QDR2 Quinidine resistance protein 2 in Saccharomyces cerevisiae [P40474]

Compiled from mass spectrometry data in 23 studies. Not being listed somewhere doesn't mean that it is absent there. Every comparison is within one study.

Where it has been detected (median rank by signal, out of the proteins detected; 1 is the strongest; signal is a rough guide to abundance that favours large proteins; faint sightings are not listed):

  cultured cells [no. 2000 of 4000 (17 studies, middle half 1300 to 2700)]

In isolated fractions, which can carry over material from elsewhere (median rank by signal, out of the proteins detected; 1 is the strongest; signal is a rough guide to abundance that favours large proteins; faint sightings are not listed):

  cultured cells, vacuolar membrane [no. 320 of 2600 (1 study)]
  cultured cells, insoluble fraction [no. 800 of 3300 (1 study)]

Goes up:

  rrp6 deletion vs wild type, both naive — Saccharomyces cerevisiae BY4741 rrp6 deletion cells vs Saccharomyces cerevisiae BY4741 wild-type cells — 1.7× (n=4)

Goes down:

  41°C for 4 h vs 25°C, in wild-type — Saccharomyces cerevisiae BY4741 cells grown in YPD — 1.8× (n=3)
  desiccated and rehydrated soluble fraction vs total lysate — clarified lysate of Saccharomyces cerevisiae BY4742 cells from log-phase culture — 4.3× (n=3)
  oleate vs glucose as carbon source — whole cells of Saccharomyces cerevisiae strain BY4741 — 7× (n=4)

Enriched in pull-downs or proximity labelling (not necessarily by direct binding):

  eGFP-Atg8 pull-down (wild-type Ede1) vs untagged control — anti-GFP pull-downs from rapamycin-treated Saccharomyces cerevisiae cells — 10× (n=4)

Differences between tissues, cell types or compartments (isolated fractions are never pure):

  Elo3-isolated ER membranes vs whole cell lysate — Saccharomyces cerevisiae cells expressing Elo3 bait grown in SCD complete medium — 8.5× higher (n=3)
  Rtn1-isolated ER membranes vs whole cell lysate — Saccharomyces cerevisiae cells expressing Rtn1 bait grown in SCD complete medium — 6.3× higher (n=3)

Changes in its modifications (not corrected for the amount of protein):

  S21 and/or S24 phosphorylation (P40474): starvation vs exponential growth — Saccharomyces cerevisiae BY4741 cells — 5.6× lower (n=2)
  S40 phosphorylation (P40474): rim15 deletion vs wild type, both treated with rapamycin for 1 h — Saccharomyces cerevisiae cells grown in synthetic dextrose complete medium — 2.5× lower (n=3)
  S40 phosphorylation (P40474): rapamycin for 1 h vs untreated, in npr1 deletion cells — Saccharomyces cerevisiae cells grown in synthetic dextrose complete medium — 2× higher (n=3)
  S40 phosphorylation (P40474): 8 days of starvation vs exponential growth, both untreated — Saccharomyces cerevisiae cells grown in SD medium — 3.4× lower (n=3)
  S40 phosphorylation (P40474): starvation vs exponential growth — Saccharomyces cerevisiae BY4741 cells — 4.4× lower (n=2)
  S6 phosphorylation (P40474): rapamycin for 1 h vs untreated, in npr1 deletion cells — Saccharomyces cerevisiae cells grown in synthetic dextrose complete medium — 1.5× higher (n=3)
  S7 phosphorylation (P40474): starvation vs exponential growth — Saccharomyces cerevisiae BY4741 cells — 8.2× lower (n=2)
  T251 phosphorylation (P40474): rapamycin for 1 h vs untreated, in npr1 deletion cells — Saccharomyces cerevisiae cells grown in synthetic dextrose complete medium — 1.6× higher (n=3)
  T36 phosphorylation (P40474): starvation vs exponential growth — Saccharomyces cerevisiae BY4741 cells — 8.5× lower (n=2)
  T38 phosphorylation (P40474): 8 days of starvation vs exponential growth, both untreated — Saccharomyces cerevisiae cells grown in SD medium — 7.6× lower (n=3)
  T38 phosphorylation (P40474): starvation vs exponential growth — Saccharomyces cerevisiae BY4741 cells — 8.2× lower (n=2)